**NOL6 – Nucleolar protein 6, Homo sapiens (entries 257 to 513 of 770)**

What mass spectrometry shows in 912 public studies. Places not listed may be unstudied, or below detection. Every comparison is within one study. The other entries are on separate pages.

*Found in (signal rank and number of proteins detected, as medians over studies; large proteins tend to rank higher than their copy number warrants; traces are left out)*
- hESC-derived organoids | #2100 of 7200 (1 study)
- UT-7 cells | #1900 of 5900 (1 study)
- skin tumor | #2000 of 6500 (1 study)
- DU145 cells | #2000 of 6200 (2 studies, 1700 to 2200)
- IMR-32 cells | #1400 of 3200 (1 study)
- cultured breast cell line | #2100 of 6900 (1 study)
- THP-1 cells | #1800 of 4800 (17 studies, middle half 1400 to 2100)
- Calu-3 cells | #2200 of 7400 (2 studies, 1200 to 3200)
- SK-BR-3 cells | #1900 of 5600 (3 studies, 1200 to 2800)
- intrahepatic cholangiocarcinoma cell lines | #1300 of 2700 (1 study)
- SNU-387 cells | #2000 of 6300 (2 studies, 550 to 3500)
- SCC-25 cells | #1500 of 3300 (1 study)
- Ishikawa cells | #2100 of 6800 (1 study)
- NCI-H2030 cells | #1900 of 5600 (2 studies, 1300 to 2600)
- fibroblasts (Homo sapiens with Murine respirovirus) | #2200 of 7300 (1 study)
- MDA-MB-231 cells | #1800 of 5000 (26 studies, middle half 1600 to 2300)
- A549 cells (Homo sapiens with Severe acute respiratory syndrome coronavirus 2) | #1700 of 4100 (4 studies, 660 to 2600)
- HEK293T cells | #1900 of 5500 (39 studies, middle half 1400 to 2200)
- C-28/I2 cells | #1600 of 3800 (1 study)
- triple-negative breast cancer cells | #1200 of 2300 (1 study)
- RPTEC/TERT1 cells | #1700 of 4000 (1 study)
- urothelial tumor cells | #1600 of 3700 (1 study)
- SEM cells | #2400 of 8100 (1 study)
- UPMD2 cells | #1500 of 3200 (1 study)
- regulatory T cells | #1500 of 3100 (1 study)
- SET-2 cells | #2000 of 5900 (1 study)
- OPM-2 cells | #2400 of 8100 (1 study)
- Mono-Mac-6 cells | #2100 of 6000 (1 study)
- MCF-7 cells | #2000 of 5900 (23 studies, middle half 1700 to 2700)
- P12-ICHIKAWA cells | #1500 of 3300 (1 study)
- conventional CD4+ T cells | #1500 of 3000 (1 study)
- HaCaT cells (Homo sapiens with Human alphaherpesvirus 1) | #2000 of 5800 (1 study)
- Panc 10.05 cells | #2000 of 5500 (1 study)
- HFF-1 cells (Homo sapiens with Human betaherpesvirus 5) | #1900 of 5100 (1 study)
- Flp-In T-REx 293 cells | #2400 of 8300 (1 study)
- PC-3 and PC-3M cells | #1400 of 2600 (1 study)
- MCF7 and T47D cells | #2300 of 7400 (1 study)
- A549-ACE2 cells (Homo sapiens with Severe acute respiratory syndrome coronavirus 2) | #2000 of 5700 (3 studies, 1500 to 2500)
- ACHN cells | #1600 of 3400 (1 study)
- endometrium | #1700 of 4000 (1 study)
- hTERT RPE-1 cells | #2300 of 7100 (3 studies, 2000 to 2300)
- MOLT-16 cells | #1600 of 3400 (1 study)
- endothelial cells | #1800 of 4300 (1 study)
- A549-ACE2 cells | #2100 of 5700 (3 studies, 1400 to 2300)
- MOLM-13 cells | #1900 of 4800 (4 studies, 850 to 2900)
- lentoid bodies | #2600 of 8700 (1 study)
- COR-L24 cells | #2500 of 8500 (1 study)
- CD34+ bone marrow cells | #1800 of 4100 (1 study)
- colon organoids | #2400 of 7500 (1 study)
- blastocyst | #2100 of 5800 (1 study)
- iPSC-derived neural cells | #2500 of 8300 (1 study)
- enteroids | #2200 of 6300 (1 study)
- Caco-2 cells (Homo sapiens with Severe acute respiratory syndrome coronavirus 2) | #2000 of 5100 (4 studies, 1600 to 2300)
- NCH82 cells | #1400 of 2600 (1 study)
- bladder cancer cell lines | #1900 of 4900 (1 study)
- 92-1 cells | #1500 of 2900 (1 study)
- 22Rv1 cells | #2000 of 5200 (7 studies, 1000 to 3600)
- PC-3 cells | #2200 of 6400 (9 studies, middle half 1600 to 2600)
- HSMM-C3 cells | #1800 of 4100 (1 study)
- AML blasts | #2100 of 5800 (2 studies, 2000 to 2300)
- UPMM3 cells | #1600 of 3200 (1 study)
- cancer-associated fibroblasts | #2300 of 6700 (2 studies, 1900 to 2700)
- NB1 cells | #2600 of 8300 (2 studies, 1900 to 3200)
- DKFZ-BT40 cells | #2100 of 5600 (1 study)
- peripheral blood leukocytes | #1800 of 4100 (1 study)
- NCI-H292 cells | #2200 of 6000 (1 study)
- T cells | #1800 of 4200 (4 studies, 1300 to 3200)
- B cells | #2000 of 4900 (2 studies, 1500 to 2400)
- keratinocytes | #1900 of 4600 (2 studies, 1500 to 2300)
- Caki-1 cells | #1700 of 3400 (1 study)
- induced neurons | #2300 of 6700 (4 studies, 1800 to 3200)
- Ewing sarcoma cells | #2400 of 7300 (1 study)
- jejunal enteroids | #2400 of 6700 (1 study)
- DLD-1 cells | #1800 of 3800 (9 studies, middle half 1600 to 1900)
- pericytes | #2300 of 6500 (1 study)
- skin fibroblasts | #2000 of 4900 (2 studies, 1200 to 2800)
- HPAF-II cells | #2000 of 4900 (1 study)
- heart left ventricle | #2100 of 5500 (1 study)
- naive T cells | #2100 of 5400 (1 study)
- PEER cells | #1700 of 3400 (1 study)
- ES-2 cells | #2000 of 4800 (1 study)
- CD3+ T cells | #1600 of 3100 (1 study)
- tumor | #2300 of 6200 (1 study)
- CD4+ CAR-T cells | #2100 of 5100 (1 study)
- mesangial cells | #2500 of 6800 (1 study)
- 143B cells | #2000 of 4500 (1 study)
- RPE1 cells | #1600 of 3000 (5 studies, 860 to 1900)
- iPSC-derived neuronal cells | #2600 of 7600 (1 study)
- hepatic stellate cells | #2400 of 6400 (1 study)
- fibroblasts (Homo sapiens with human cytomegalovirus) | #2400 of 6600 (1 study)
- C3A cells | #1800 of 3400 (1 study)
- ovarian clear cell carcinoma cells | #2400 of 6100 (1 study)
- glioblastoma stem cells | #1600 of 2900 (2 studies)
- CD4+CCR6+ T cells | #2100 of 5000 (1 study)
- AC16 cells (Homo sapiens with Severe acute respiratory syndrome coronavirus 2) | #2000 of 4400 (1 study)
- PNT1A cells | #2200 of 5300 (1 study)
- NCI-H838 cells | #1700 of 3100 (1 study)
- memory T cells | #2300 of 5500 (1 study)
- AGS cells | #2200 of 5300 (3 studies, 1600 to 2400)
- SW1990 cells | #2600 of 7000 (1 study)
- DAOY cells | #2400 of 5900 (2 studies, 1300 to 3400)
- BE(2)-C cells | #2300 of 5400 (2 studies, 2100 to 2400)
- imBMEP-A cells | #1800 of 3500 (1 study)
- SW1710 cells | #1600 of 2500 (1 study)
- H441 cells | #2700 of 7600 (3 studies, 1300 to 3100)
- MUTZ-3 cells | #2000 of 4200 (1 study)
- THP-1 macrophages (Homo sapiens with Vaccinia virus) | #2600 of 7200 (1 study)
- OVCAR-8 cells | #2500 of 6300 (2 studies, 2400 to 2600)
- JHOC-5 cells | #2600 of 6900 (2 studies, 1800 to 3300)
- HFF-1 cells | #2300 of 5400 (3 studies, 2100 to 3900)
- NCI-H1650 cells | #1800 of 3300 (1 study)
- H1975 cells | #1700 of 3000 (1 study)
- HPB-ALL cells | #1800 of 3200 (1 study)
- pancreas | #2300 of 5400 (2 studies, 1400 to 3200)
- CHLA-266 cells | #1700 of 2700 (1 study)
- AML cells | #2400 of 5800 (4 studies, 1600 to 3000)
- MRC-5 cells (Homo sapiens with Simian adenovirus Y25 with Severe acute respiratory syndrome coronavirus 2) | #2400 of 5900 (1 study)
- MOLT-4 cells | #2400 of 5600 (2 studies, 1900 to 2800)
- Huh7 xenograft tumor (Homo sapiens with Mus musculus) | #2100 of 4400 (1 study)
- LM2 cells | #2700 of 7400 (1 study)
- ECRF24 cells | #1800 of 3300 (1 study)
- intestinal epithelial cell monolayers | #2400 of 5500 (1 study)
- SK-N-BE(2) cells | #2600 of 6600 (2 studies, 940 to 4200)
- brainstem organoids | #1700 of 3000 (1 study)
- brain endothelial cells | #2900 of 8500 (1 study)
- colon cancer cells | #2500 of 6100 (1 study)
- induced regulatory T cells | #1900 of 3500 (1 study)
- aortic endothelial cells | #3000 of 8600 (1 study)
- EA.hy926 cells | #2800 of 7900 (2 studies, 2400 to 3300)
- organotypic epidermis | #2600 of 6700 (1 study)
- iPSC-derived cardiomyocyte differentiation culture | #2100 of 4400 (1 study)
- iPSC-derived myoblasts | #2400 of 5700 (1 study)
- MNT-1 cells | #2400 of 5800 (2 studies, 1900 to 3000)
- SK-N-SH cells (Homo sapiens with Severe acute respiratory syndrome coronavirus 2) | #2200 of 4600 (1 study)
- SUP-T1 cells | #1800 of 3100 (1 study)
- activated CD4+ T cells | #1900 of 3400 (1 study)
- AMO-1 cells | #2400 of 5300 (1 study)
- A549-ACE2 cells (Homo sapiens with Severe acute respiratory syndrome-related coronavirus) | #2500 of 5700 (1 study)
- iPSC-derived podocytes | #1900 of 3400 (1 study)
- EGI-1 cells | #2500 of 5800 (1 study)
- iPSC-derived cardiomyocytes | #2600 of 6400 (4 studies, 1700 to 4200)
- Merkel cell carcinoma xenograft tumor (Homo sapiens with Mus musculus) | #3400 of 11000 (1 study)
- BT12 cells | #1600 of 2400 (1 study)
- colorectal tumor | #3300 of 10000 (1 study)
- RD cells (Homo sapiens with Enterovirus A71) | #1700 of 2600 (1 study)
- SK-N-SH cells | #1900 of 3300 (1 study)
- lung | #3100 of 8800 (3 studies, 2400 to 4000)
- granulosa cells | #2100 of 4000 (2 studies, 2100 to 2200)
- kidney endothelial cells | #3100 of 8500 (1 study)
- A1847 cells | #2200 of 4400 (1 study)
- OVSAHO cells | #2400 of 5000 (1 study)
- SK-N-SH cells (Homo sapiens with West Nile virus) | #1900 of 3200 (1 study)
- iPSC-derived macrophages | #3200 of 9100 (1 study)
- DKFZ-BT66 cells | #2600 of 5700 (1 study)
- U251 cells | #2800 of 6600 (2 studies, 2200 to 3400)
- oral squamous cell carcinoma | #2300 of 4600 (1 study)
- BT-549 cells | #2900 of 7000 (3 studies, 1700 to 3300)
- lung endothelial cells | #3200 of 8500 (1 study)
- brain microvascular endothelial cells | #2500 of 5100 (4 studies, 2200 to 2600)
- articular chondrocytes | #2900 of 7200 (1 study)
- pericytes (Homo sapiens with Human immunodeficiency virus 1 with Severe acute respiratory syndrome coronavirus 2) | #2800 of 6500 (1 study)
- cerebral organoids | #2900 of 6800 (5 studies, 1500 to 4300)
- bone marrow stromal stem cells | #2100 of 3700 (1 study)
- SK-N-SH cells (Homo sapiens with Japanese encephalitis virus) | #2000 of 3200 (1 study)
- midbrain organoids | #2800 of 6300 (1 study)
- MV4-11 cells | #2800 of 6300 (6 studies, 1600 to 3600)
- BT40 cells | #2400 of 4600 (1 study)
- pericytes (Homo sapiens with Severe acute respiratory syndrome coronavirus 2) | #2800 of 6500 (1 study)
- NIH:OVCAR-3 cells | #2500 of 4900 (1 study)
- VL-17A cells | #2800 of 6100 (1 study)
- skin organoid epidermis | #3000 of 7100 (1 study)
- adipose-derived stem cells | #2000 of 3100 (1 study)
- H460 cells | #2500 of 4800 (2 studies, 1800 to 3100)
- bronchial epithelial cells | #2600 of 5500 (1 study)
- colorectal adenoma | #2800 of 6300 (2 studies, 2700 to 3000)
- endothelial colony forming cells | #3300 of 8300 (1 study)
- KARPAS-45 cells | #2100 of 3400 (1 study)
- THP-1 macrophages | #2500 of 4900 (7 studies, 1800 to 3800)
- bronchial epithelial cells (Homo sapiens with Severe acute respiratory syndrome-related coronavirus) | #2700 of 5400 (1 study)
- iPSC-derived neurons | #3100 of 7500 (4 studies, 1300 to 4000)
- A431/CCKBR cells | #2200 of 3500 (1 study)
- lung tumor | #2900 of 6600 (3 studies, 2200 to 3700)
- MRC-5 cells | #2800 of 5900 (1 study)
- bronchial epithelial cells (Homo sapiens with Severe acute respiratory syndrome coronavirus 2) | #2700 of 5400 (1 study)
- H1792 cells | #2000 of 2900 (1 study)
- HSB-2 cells | #2100 of 3300 (1 study)
- NCI-H23 cells | #2900 of 6100 (2 studies, 2000 to 3700)
- astrocytes | #2700 of 5600 (1 study)
- osteoblasts | #3100 of 7100 (1 study)
- glioma stem cells | #3100 of 7000 (3 studies, 2300 to 3500)
- iPSC-derived astrocytes (Homo sapiens with JC polyomavirus) | #3200 of 7600 (1 study)
- kidney organoids | #2400 of 4200 (1 study)
- SK-OV-3 cells | #2600 of 4800 (3 studies, 2500 to 3300)
- LM3 cells | #2700 of 5300 (1 study)
- trophectoderm stem cells | #2100 of 3000 (1 study)
- neural stem cells | #3400 of 8400 (2 studies, 2900 to 4000)
- hepatocytes | #2700 of 5200 (2 studies, 2500 to 3000)
- Caki-2 cells | #2200 of 3300 (1 study)
- H1299 cells | #2900 of 5900 (2 studies, 2400 to 3500)
- brain organoids (Homo sapiens with Oropouche virus) | #2800 of 5200 (1 study)
- retinal pigment epithelium | #3200 of 7100 (1 study)
- mammary xenograft tumor (Homo sapiens with Mus musculus) | #3500 of 8100 (1 study)
- esophagus | #3000 of 6000 (1 study)
- Capan-2 cells | #2700 of 4900 (1 study)
- SK-HEP-1 cells | #2300 of 3600 (1 study)
- SiHa cells (Homo sapiens with Human papillomavirus type 16) | #2400 of 3900 (1 study)
- H226 cells | #2200 of 3100 (1 study)
- liver endothelial cells | #3600 of 8400 (1 study)
- SaOS-2 cells | #3300 of 7000 (1 study)
- WaGa cells (Homo sapiens with Merkel cell polyomavirus) | #2500 of 4200 (1 study)
- dermal fibroblasts | #3100 of 6200 (4 studies, 2300 to 4800)
- astrocytes (Homo sapiens with Human immunodeficiency virus 1 with Severe acute respiratory syndrome coronavirus 2) | #2900 of 5600 (1 study)
- cardiac endothelial cells | #3600 of 8400 (1 study)
- blood outgrowth endothelial cells | #3600 of 8300 (1 study)
- dermal lymphatic endothelial cells | #2700 of 4600 (1 study)
- NCI-H660 cells | #3900 of 9500 (1 study)
- monocyte-derived macrophages | #3000 of 5800 (3 studies, 1000 to 3500)
- T47D cells | #3000 of 5700 (4 studies, 1800 to 3900)
- IGROV1 cells | #2900 of 5200 (1 study)
- LPS141 cells | #3300 of 6600 (1 study)
- OECM-1 cells | #3300 of 6700 (1 study)
- Expi293F cells | #2400 of 3400 (1 study)
- mobilized peripheral blood CD34+ cells | #3700 of 8300 (1 study)
- trophoblast stem cells | #2900 of 5200 (2 studies, 2200 to 3700)
- hematopoietic stem cells | #2400 of 3500 (1 study)
- astrocytes (Homo sapiens with Severe acute respiratory syndrome coronavirus 2) | #3000 of 5600 (1 study)
- breast tumor | #2800 of 4600 (3 studies, 1100 to 4100)
- KGN cells | #2700 of 4100 (3 studies, 1900 to 3400)
- intracellular in epithelial cells (Pseudomonas aeruginosa with Homo sapiens) | #2700 of 4200 (1 study)
- HEK293A cells | #2800 of 4400 (1 study)
- breast | #3200 of 5900 (1 study)
- KM12C cells | #3500 of 6800 (1 study)
- MKL-1 cells (Homo sapiens with Merkel cell polyomavirus) | #2600 of 3900 (1 study)
- HCT-15 cells | #3100 of 5400 (1 study)
- neural progenitor cells | #3600 of 7300 (3 studies, 3500 to 4100)
- leukemic stem/progenitor cells | #3800 of 7800 (1 study)
- HLE-B3 cells | #2900 of 4600 (1 study)
- BT-474 cells | #3400 of 6100 (3 studies, 1800 to 4200)
- craniopharyngioma | #3100 of 5300 (1 study)
- iPSC-derived astrocytes | #3600 of 6800 (4 studies, 2900 to 4000)
- iPSC-derived microglia | #3500 of 6700 (2 studies, 2700 to 4400)
- iPSC-derived cardioids | #2900 of 4600 (1 study)
- induced hepatocytes | #3300 of 5900 (1 study)
- exocrine pancreas | #3600 of 6700 (1 study)
- HFFF-TERT fibroblasts | #3600 of 6900 (2 studies, 3400 to 3800)
- KM12SM cells | #3600 of 6700 (1 study)
- cholangiocytes | #3800 of 7500 (1 study)
- lymphoma cell lines | #4200 of 9100 (1 study)
- pancreatic islets | #3300 of 5800 (2 studies, 2400 to 4300)
- stem cell-derived islets | #3000 of 4700 (1 study)
- HFFF-TERT fibroblasts (Homo sapiens with Vaccinia virus) | #3700 of 6900 (2 studies, 3500 to 3900)
- medulloblastoma | #3900 of 7700 (2 studies, 2900 to 4800)
- ovarian tumor | #3800 of 7300 (3 studies, 3200 to 4000)
- dermal microvascular endothelial cells | #3700 of 6700 (2 studies, 3500 to 3900)
- HK-2 cells (Homo sapiens with Severe acute respiratory syndrome coronavirus 2) | #3000 of 4300 (1 study)
- liver | #3500 of 5700 (6 studies, 2200 to 4800)
- pancreatic neuroendocrine neoplasm | #3900 of 7000 (1 study)